Title: Golga2 – Uncharacterized protein, Cavia porcellus

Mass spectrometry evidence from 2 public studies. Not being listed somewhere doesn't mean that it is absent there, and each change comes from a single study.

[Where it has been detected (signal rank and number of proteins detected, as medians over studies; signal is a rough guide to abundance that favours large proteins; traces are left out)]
* sclera | no. 1100 of 6100 (1 study)
* retina | no. 1400 of 6600 (1 study)
* choroid | no. 1500 of 6700 (1 study)

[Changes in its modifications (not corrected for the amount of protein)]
* S55 phosphorylation (XP_005004038.2): aortic constriction plus isoproterenol heart failure vs sham control [left ventricle free wall of guinea pig hearts]: 1.3x higher (n=4)